== LOC100305798 (60S ribosomal protein L34), Glycine max ==

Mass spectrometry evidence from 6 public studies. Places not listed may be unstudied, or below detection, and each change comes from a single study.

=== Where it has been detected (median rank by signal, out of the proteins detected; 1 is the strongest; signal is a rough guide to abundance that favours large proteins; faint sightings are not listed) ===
* radicle | #330 of 3100 (1 study)
* tofu | #240 of 1300 (1 study)
* tempeh (microbial community with Glycine max) | #230 of 1100 (1 study)
* seed | #480 of 3500 (1 study)
* leaf | #1100 of 4500 (2 studies)
* alternative protein food | #1200 of 4300 (1 study)